# Mus musculus St6galnac3 – Alpha-N-acetylgalactosaminide alpha-2,6-sialyltransferase 3 [Q9WUV2]

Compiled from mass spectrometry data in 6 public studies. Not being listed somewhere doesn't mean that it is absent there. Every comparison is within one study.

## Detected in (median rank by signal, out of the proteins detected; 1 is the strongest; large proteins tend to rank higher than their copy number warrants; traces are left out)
* nucleus pulposus — #2300 of 4300 (1 study)
* podocytes — #2200 of 3500 (1 study)
* kidney glomerulus — #3500 of 8800 (1 study)
* brain endothelial cells — #4700 of 7200 (1 study)
* glomeruli — #5400 of 9700 (1 study)

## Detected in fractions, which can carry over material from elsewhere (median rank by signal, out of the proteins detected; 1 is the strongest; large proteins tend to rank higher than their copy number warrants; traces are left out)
* brain microvessels, microvascular fragments — #2600 of 9100 (1 study)